## Chlorocebus sabaeus SUPT5H Transcription elongation factor SPT5

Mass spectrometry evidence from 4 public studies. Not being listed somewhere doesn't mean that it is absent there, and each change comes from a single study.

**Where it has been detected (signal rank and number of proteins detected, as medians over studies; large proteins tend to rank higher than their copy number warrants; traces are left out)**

• Vero E6 cells (Chlorocebus sabaeus with Severe acute respiratory syndrome coronavirus 2)	rank 1100 of 5300 (2 studies, 1000 to 1100)
• Vero E6 cells	rank 1300 of 5100 (2 studies, 1200 to 1400)
• COS-7 cells	rank 2300 of 7900 (1 study)